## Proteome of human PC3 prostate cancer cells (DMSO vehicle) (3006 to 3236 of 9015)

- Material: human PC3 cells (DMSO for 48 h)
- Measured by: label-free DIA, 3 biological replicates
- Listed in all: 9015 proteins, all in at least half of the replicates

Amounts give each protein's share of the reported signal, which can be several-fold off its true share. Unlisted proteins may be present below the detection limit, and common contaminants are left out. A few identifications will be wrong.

Rank,Symbol,Name,Abundance (ppm)
3006,MYO5A,Unconventional myosin-Va,50
3007,USP19,Ubiquitin carboxyl-terminal hydrolase 19,50
3008,LEMD3,Inner nuclear membrane protein Man1,50
3009,CTSA,Lysosomal protective protein,50
3010,SYNJ2BP,Synaptojanin-2-binding protein,50
3011,SRBD1,S1 RNA-binding domain-containing protein 1,50
3012,FMNL2,Formin-like protein 2,50
3013,SYNGR2,Synaptogyrin-2,50
3014,USP4,Ubiquitin carboxyl-terminal hydrolase 4,50
3015,SHMT1,"Serine hydroxymethyltransferase, cytosolic",50
3016,EXOSC6,Exosome complex component MTR3,50
3017,MVD,Diphosphomevalonate decarboxylase,50
3018,TFCP2,Alpha-globin transcription factor CP2,50
3019,ACTR10,Actin-related protein 10,50
3020,EXOC1,Exocyst complex component 1,50
3021,SLX9,Ribosome biogenesis protein SLX9 homolog,50
3022,DENND4C,DENN domain-containing protein 4C,50
3023,MRPL24,Large ribosomal subunit protein uL24m,50
3024,STRN,Striatin,50
3025,XPNPEP3,Xaa-Pro aminopeptidase 3,50
3026,TUBB4A,Tubulin beta-4A chain,50
3027,PIH1D1,PIH1 domain-containing protein 1,50
3028,ANAPC7,Anaphase-promoting complex subunit 7,50
3029,DCAF1,DDB1- and CUL4-associated factor 1,50
3030,MTARC2,Mitochondrial amidoxime reducing component 2,49
3031,TXNDC15,Thioredoxin domain-containing protein 15,49
3032,GPATCH11,G patch domain-containing protein 11,49
3033,NELFB,Negative elongation factor B,49
3034,RALA,Ras-related protein Ral-A,49
3035,HSP90AA2P,Heat shock protein HSP 90-alpha A2,49
3036,FUT11,GDP-fucose protein O-fucosyltransferase 4,49
3037,DDX52,Probable ATP-dependent RNA helicase DDX52,49
3038,TST,Thiosulfate sulfurtransferase,49
3039,CRK,Adapter molecule crk,49
3040,MED23,Mediator of RNA polymerase II transcription subunit 23,49
3041,NDUFV3,"NADH dehydrogenase [ubiquinone] flavoprotein 3, mitochondrial",49
3042,SRR,Serine racemase,49
3043,RBM5,RNA-binding protein 5,49
3044,GPKOW,G-patch domain and KOW motifs-containing protein,49
3045,MVP,Major vault protein,49
3046,RSL24D1,Probable ribosome biogenesis protein RLP24,49
3047,NUMB,Protein numb homolog,49
3048,RIOK2,Serine/threonine-protein kinase RIO2,49
3049,SRGN,Serglycin,49
3050,PKP3,Plakophilin-3,49
3051,MARCKSL1,MARCKS-related protein,49
3052,GLCCI1,Glucocorticoid-induced transcript 1 protein,49
3053,INTS13,Integrator complex subunit 13,49
3054,NKRF,NF-kappa-B-repressing factor,49
3055,FPGS,"Folylpolyglutamate synthase, mitochondrial",49
3056,MMTAG2,Multiple myeloma tumor-associated protein 2,49
3057,ZC2HC1A,Zinc finger C2HC domain-containing protein 1A,49
3058,SH3GLB2,Endophilin-B2,49
3059,PIGO,"GPI ethanolamine phosphate transferase 3, catalytic subunit",49
3060,POMP,Proteasome maturation protein,49
3061,TAF15,TATA-binding protein-associated factor 2N,49
3062,MRPL38,Large ribosomal subunit protein mL38,49
3063,DPH1,2-(3-amino-3-carboxypropyl)histidine synthase subunit 1,49
3064,UBLCP1,Ubiquitin-like domain-containing CTD phosphatase 1,49
3065,DHRS4,Dehydrogenase/reductase SDR family member 4,49
3066,ASH2L,Set1/Ash2 histone methyltransferase complex subunit ASH2,49
3067,SLC35F2,Solute carrier family 35 member F2,49
3068,RPS6KB1,Ribosomal protein S6 kinase beta-1,49
3069,TIMM10B,Mitochondrial import inner membrane translocase subunit Tim10 B,49
3070,NLN,"Neurolysin, mitochondrial",49
3071,NOA1,Nitric oxide-associated protein 1,49
3072,GSK3B,Glycogen synthase kinase-3 beta,49
3073,EXOSC1,Exosome complex component CSL4,48
3074,IREB2,Iron-responsive element-binding protein 2,48
3075,PPM1F,Protein phosphatase 1F,48
3076,PYGO2,Pygopus homolog 2,48
3077,ARFGAP3,ADP-ribosylation factor GTPase-activating protein 3,48
3078,SERINC3,Serine incorporator 3,48
3079,VPS37B,Vacuolar protein sorting-associated protein 37B,48
3080,COX19,Cytochrome c oxidase assembly protein COX19,48
3081,LRRC8C,Volume-regulated anion channel subunit LRRC8C,48
3082,EPHX2,Bifunctional epoxide hydrolase 2,48
3083,RNASEH2A,Ribonuclease H2 subunit A,48
3084,ARMC10,Armadillo repeat-containing protein 10,48
3085,WDR89,WD repeat-containing protein 89,48
3086,PSMB8,Proteasome subunit beta type-8,48
3087,ERP44,Endoplasmic reticulum resident protein 44,48
3088,OSBPL10,Oxysterol-binding protein-related protein 10,48
3089,OPLAH,5-oxoprolinase,48
3090,EHHADH,Peroxisomal bifunctional enzyme,48
3091,TPRKB,EKC/KEOPS complex subunit TPRKB,48
3092,MED17,Mediator of RNA polymerase II transcription subunit 17,48
3093,PTP4A1,Protein tyrosine phosphatase type IVA 1,48
3094,PLCB4,"1-phosphatidylinositol 4,5-bisphosphate phosphodiesterase beta-4",48
3095,NEK9,Serine/threonine-protein kinase Nek9,48
3096,SEC14L2,SEC14-like protein 2,48
3097,RPS6KA4,Ribosomal protein S6 kinase alpha-4,48
3098,WASHC3,WASH complex subunit 3,48
3099,NEU1,Sialidase-1,48
3100,DOCK4,Dedicator of cytokinesis protein 4,48
3101,IRGQ,Immunity-related GTPase family Q protein,48
3102,STK10,Serine/threonine-protein kinase 10,48
3103,BRD8,Bromodomain-containing protein 8,48
3104,ORC2,Origin recognition complex subunit 2,48
3105,ARHGEF2,Rho guanine nucleotide exchange factor 2,48
3106,MYO9B,Unconventional myosin-IXb,48
3107,UTP6,U3 small nucleolar RNA-associated protein 6 homolog,48
3108,PBXIP1,Pre-B-cell leukemia transcription factor-interacting protein 1,48
3109,TLE3,Transducin-like enhancer protein 3,48
3110,ASCC3,Activating signal cointegrator 1 complex subunit 3,48
3111,PCYOX1L,Prenylcysteine oxidase 1-like,48
3112,DYM,Dymeclin,48
3113,NUSAP1,Nucleolar and spindle-associated protein 1,48
3114,TEX2,Testis-expressed protein 2,48
3115,EIF2B2,Translation initiation factor eIF2B subunit beta,48
3116,ZDHHC13,Palmitoyltransferase ZDHHC13,48
3117,FUT8,"Alpha-(1,6)-fucosyltransferase",48
3118,BIN1,Myc box-dependent-interacting protein 1,47
3119,GID8,Glucose-induced degradation protein 8 homolog,47
3120,DCPS,m7GpppX diphosphatase,47
3121,ABRACL,Costars family protein ABRACL,47
3122,CDK9,Cyclin-dependent kinase 9,47
3123,NUBP2,Cytosolic Fe-S cluster assembly factor NUBP2,47
3124,MTPN,Myotrophin,47
3125,MGME1,Mitochondrial genome maintenance exonuclease 1,47
3126,PPHLN1,Periphilin-1,47
3127,GNPAT,Dihydroxyacetone phosphate acyltransferase,47
3128,GON7,EKC/KEOPS complex subunit GON7,47
3129,CORO1A,Coronin-1A,47
3130,SSH3,Protein phosphatase Slingshot homolog 3,47
3131,RNF126,E3 ubiquitin-protein ligase RNF126,47
3132,FBLIM1,Filamin-binding LIM protein 1,47
3133,COMMD4,COMM domain-containing protein 4,47
3134,PFKFB4,"6-phosphofructo-2-kinase/fructose-2,6-bisphosphatase 4",47
3135,NAA10,N-alpha-acetyltransferase 10,47
3136,MRPS10,Small ribosomal subunit protein uS10m,47
3137,TPX2,Targeting protein for Xklp2,47
3138,SRSF2,Serine/arginine-rich splicing factor 2,47
3139,PGP,Glycerol-3-phosphate phosphatase,47
3140,POLR1C,DNA-directed RNA polymerases I and III subunit RPAC1,47
3141,USP48,Ubiquitin carboxyl-terminal hydrolase 48,47
3142,GTF3C2,General transcription factor 3C polypeptide 2,47
3143,MED24,Mediator of RNA polymerase II transcription subunit 24,47
3144,RBM27,RNA-binding protein 27,47
3145,KIF2C,Kinesin-like protein KIF2C,47
3146,SNX27,Sorting nexin-27,47
3147,POLR3F,DNA-directed RNA polymerase III subunit RPC6,47
3148,VPS50,Syndetin,47
3149,DNAAF10,Dynein axonemal assembly factor 10,47
3150,STRN3,Striatin-3,47
3151,NT5C,"5'(3')-deoxyribonucleotidase, cytosolic type",47
3152,KDSR,3-ketodihydrosphingosine reductase,47
3153,YTHDF3,YTH domain-containing family protein 3,47
3154,THAP12,52 kDa repressor of the inhibitor of the protein kinase,47
3155,RBM10,RNA-binding protein 10,47
3156,ITGAV,Integrin alpha-V,46
3157,KCTD12,BTB/POZ domain-containing protein KCTD12,46
3158,TBCE,Tubulin-specific chaperone E,46
3159,CSNK1D,Casein kinase I isoform delta,46
3160,ALKBH2,DNA oxidative demethylase ALKBH2,46
3161,RAB33B,Ras-related protein Rab-33B,46
3162,ATXN2,Ataxin-2,46
3163,ENPP4,Bis(5'-adenosyl)-triphosphatase ENPP4,46
3164,THUMPD1,THUMP domain-containing protein 1,46
3165,CDK4,Cyclin-dependent kinase 4,46
3166,CCDC22,Coiled-coil domain-containing protein 22,46
3167,DDX24,ATP-dependent RNA helicase DDX24,46
3168,SEC11A,Signal peptidase complex catalytic subunit SEC11A,46
3169,ARFRP1,ADP-ribosylation factor-related protein 1,46
3170,ZNG1B,Zinc-regulated GTPase metalloprotein activator 1B,46
3171,RABL3,Rab-like protein 3,46
3172,WIZ,Protein Wiz,46
3173,RPS6KA5,Ribosomal protein S6 kinase alpha-5,46
3174,UCKL1,Uridine-cytidine kinase-like 1,46
3175,SLC39A7,Zinc transporter SLC39A7,46
3176,SFSWAP,"Splicing factor, suppressor of white-apricot homolog",46
3177,SWAP70,Switch-associated protein 70,46
3178,FANCI,Fanconi anemia group I protein,46
3179,TCAF1,TRPM8 channel-associated factor 1,46
3180,LGALS3BP,Galectin-3-binding protein,46
3181,RSBN1,Lysine-specific demethylase 9,46
3182,MPHOSPH10,U3 small nucleolar ribonucleoprotein protein MPP10,46
3183,PCID2,PCI domain-containing protein 2,46
3184,TMEM11,"Transmembrane protein 11, mitochondrial",45
3185,EXOC8,Exocyst complex component 8,45
3186,ARFIP1,Arfaptin-1,45
3187,UBE2S,Ubiquitin-conjugating enzyme E2 S,45
3188,ITPR1,"Inositol 1,4,5-trisphosphate-gated calcium channel ITPR1",45
3189,PIAS2,E3 SUMO-protein ligase PIAS2,45
3190,UBE4B,Ubiquitin conjugation factor E4 B,45
3191,VAMP7,Vesicle-associated membrane protein 7,45
3192,RRP7A,Ribosomal RNA-processing protein 7 homolog A,45
3193,CUX1,Homeobox protein cut-like 1,45
3194,PLEK2,Pleckstrin-2,45
3195,GRAMD1B,Protein Aster-B,45
3196,SMARCC1,SWI/SNF complex subunit SMARCC1,45
3197,IFRD2,Interferon-related developmental regulator 2,45
3198,CSRP2,Cysteine and glycine-rich protein 2,45
3199,EHBP1,EH domain-binding protein 1,45
3200,HDAC3,Histone deacetylase 3,45
3201,AGO1,Protein argonaute-1,45
3202,EBP,"3-beta-hydroxysteroid-Delta(8),Delta(7)-isomerase",45
3203,NFATC2IP,NFATC2-interacting protein,45
3204,ABLIM3,Actin-binding LIM protein 3,45
3205,BCS1L,Mitochondrial chaperone BCS1,45
3206,YME1L1,ATP-dependent zinc metalloprotease YME1L1,45
3207,NCOR2,Nuclear receptor corepressor 2,45
3208,NNT,"NAD(P) transhydrogenase, mitochondrial",45
3209,RFK,Riboflavin kinase,45
3210,ARHGAP5,Rho GTPase-activating protein 5,45
3211,PCBP3,Poly(rC)-binding protein 3,45
3212,CPTP,Ceramide-1-phosphate transfer protein,45
3213,ARID1A,AT-rich interactive domain-containing protein 1A,45
3214,DDRGK1,DDRGK domain-containing protein 1,45
3215,GTF3C1,General transcription factor 3C polypeptide 1,45
3216,ANAPC5,Anaphase-promoting complex subunit 5,45
3217,SBNO1,Protein strawberry notch homolog 1,45
3218,ANKRD28,Serine/threonine-protein phosphatase 6 regulatory ankyrin repeat subunit A,45
3219,INTS9,Integrator complex subunit 9,45
3220,ACAD9,"Complex I assembly factor ACAD9, mitochondrial",45
3221,CSTF2T,Cleavage stimulation factor subunit 2 tau variant,45
3222,CERS6,Ceramide synthase 6,45
3223,TXLNA,Alpha-taxilin,44
3224,GLRX5,"Glutaredoxin-related protein 5, mitochondrial",44
3225,PDK1,"[Pyruvate dehydrogenase (acetyl-transferring)] kinase isozyme 1, mitochondrial",44
3226,TBC1D23,TBC1 domain family member 23,44
3227,TXN2,"Thioredoxin, mitochondrial",44
3228,FHL2,Four and a half LIM domains protein 2,44
3229,MRPS33,Small ribosomal subunit protein mS33,44
3230,CMAS,N-acylneuraminate cytidylyltransferase,44
3231,MED12,Mediator of RNA polymerase II transcription subunit 12,44
3232,PSMG4,Proteasome assembly chaperone 4,44
3233,HTT,Huntingtin,44
3234,MRPL50,Large ribosomal subunit protein mL50,44
3235,PAXX,Protein PAXX,44
3236,APOO,MICOS complex subunit MIC26,44